## Dnai2, Dynein axonemal intermediate chain 2, Mus musculus

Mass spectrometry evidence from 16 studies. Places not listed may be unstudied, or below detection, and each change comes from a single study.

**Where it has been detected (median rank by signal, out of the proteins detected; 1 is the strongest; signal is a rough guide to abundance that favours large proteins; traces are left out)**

* sperm; rank 440 of 4600 (2 studies, 350 to 520)
* ovary; rank 1500 of 5900 (1 study)
* testis; rank 2100 of 5500 (4 studies, 1000 to 2700)
* round spermatids; rank 2200 of 6100 (2 studies)
* alveolar type 2 cells; rank 1800 of 3700 (1 study)
* forebrain; rank 3800 of 7600 (1 study)
* astrocytes; rank 3700 of 6200 (1 study)
* brain endothelial cells; rank 4300 of 7200 (1 study)
* lung; rank 5900 of 8800 (2 studies, 5400 to 6500)

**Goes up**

* round spermatids vs late diplotene spermatocytes [sorted male germ cells from mouse testis]: 2.9× (n=3)
* early diplotene vs late pachytene spermatocytes [sorted male germ cells from mouse testis]: 5.1× (n=3)

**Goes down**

* Tmem232 knockout vs wild type [sperm from the cauda epididymis of 8-week-old male mice]: 2.5× (n=3)
* zygotene vs leptotene spermatocytes [sorted male germ cells from mouse testis]: quantified only in Leptotene (n=3)